Caenorhabditis elegans eif-3.L Eukaryotic translation initiation factor 3 subunit L

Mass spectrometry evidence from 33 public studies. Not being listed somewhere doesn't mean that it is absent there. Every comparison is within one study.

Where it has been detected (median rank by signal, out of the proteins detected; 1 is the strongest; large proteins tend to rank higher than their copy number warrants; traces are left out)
  gonad: rank 260 of 2500 (1 study)
  adult worm: rank 320 of 2100 (1 study)
  young adult: rank 440 of 3000 (4 studies, 280 to 830)
  L4 larva: rank 530 of 3800 (2 studies, 470 to 590)
  whole animal: rank 490 of 3300 (4 studies, 260 to 600)
  embryo: rank 390 of 1900 (1 study)
  whole organism: rank 610 of 3800 (7 studies, 65 to 1200)
  whole body: rank 720 of 4900 (10 studies, middle half 690 to 740)
  gravid adult: rank 640 of 3400 (1 study)
  germline: rank 330 of 720 (1 study)
  intestine: rank 610 of 2100 (1 study)
  dauer larva: rank 740 of 3100 (1 study)
  larva: rank 1500 of 3300 (1 study)

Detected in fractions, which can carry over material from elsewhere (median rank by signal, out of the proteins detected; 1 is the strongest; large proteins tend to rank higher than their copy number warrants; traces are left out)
  whole animal, insoluble fraction: rank 260 of 3900 (1 study)
  L4 larva, mitochondria: rank 340 of 5900 (1 study)
  whole-animal lysate, insoluble fraction: rank 360 of 2700 (1 study)
  whole animal, polysomes: rank 600 of 2900 (1 study)
  whole-animal lysate, soluble fraction: rank 820 of 4000 (1 study)

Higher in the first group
  day 15 vs day 1 of adulthood, wild type [whole adult C. elegans worms]: 2-fold (n=4)

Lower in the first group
  day 6 vs day 0, wild type [insoluble protein aggregates from Caenorhabditis elegans]: 1.9-fold (n=3)
  added Sip1 vs no added chaperone [soluble fraction of lysate from non-synchronized hsp-17 deletion Caenorhabditis elegans heated at 37 °C]: 1.8-fold (n=4)
  daf-2(e1370) vs wild type, both at day 15 of adulthood [whole adult C. elegans worms]: 2.8-fold (n=4)

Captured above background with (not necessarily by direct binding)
  anti-Lys48-linked polyubiquitin IP vs anti-FLAG control IP [immunoprecipitates from wild-type Caenorhabditis elegans at day 5 of adulthood]: quantified only in K48 polyUb IP (n=3)

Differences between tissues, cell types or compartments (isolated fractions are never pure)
  gonad vs intestine, single-worm tissue [Caenorhabditis elegans]: 2.2-fold higher (n=6)
  gonad vs intestine, tissue pooled from five worms [Caenorhabditis elegans]: 1.7-fold higher (n=4)
  gonad vs intestine [Caenorhabditis elegans]: 2.2-fold higher (n=3)